Drosophila melanogaster Glutathione S transferase E7 (GstE7)

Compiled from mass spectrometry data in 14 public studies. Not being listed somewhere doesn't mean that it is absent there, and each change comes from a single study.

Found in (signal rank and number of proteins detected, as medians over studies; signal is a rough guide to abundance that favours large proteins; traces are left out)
• prepupa | rank 520 of 6900 (1 study)
• larva | rank 810 of 5100 (2 studies, 200 to 1400)
• S2R+ cells | rank 1000 of 4200 (1 study)
• midgut | rank 750 of 1900 (2 studies, 390 to 1100)
• embryo | rank 1100 of 1600 (1 study)
• head | rank 1900 of 5100 (2 studies, 1500 to 2400)
• whole body | rank 1800 of 3100 (3 studies, 1200 to 2100)
• testis | rank 3100 of 5700 (1 study)

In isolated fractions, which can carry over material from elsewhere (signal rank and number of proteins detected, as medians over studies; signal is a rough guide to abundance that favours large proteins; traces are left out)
• L2-4 cells, cytoplasm | rank 380 of 3300 (1 study)
• L2-4 cells, membranes | rank 710 of 3900 (1 study)
• L2-4 cells, soluble nuclear extract | rank 870 of 3800 (1 study)

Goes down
• additional heterozygous Xrp1 M2-73 mutation vs RpS3 heterozygous mutant alone — wing imaginal discs of third-instar larvae of Drosophila melanogaster — 2.1-fold (n=3)

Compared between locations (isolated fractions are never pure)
• jump muscle vs flight muscle — Drosophila melanogaster — 1.6-fold lower (n=2)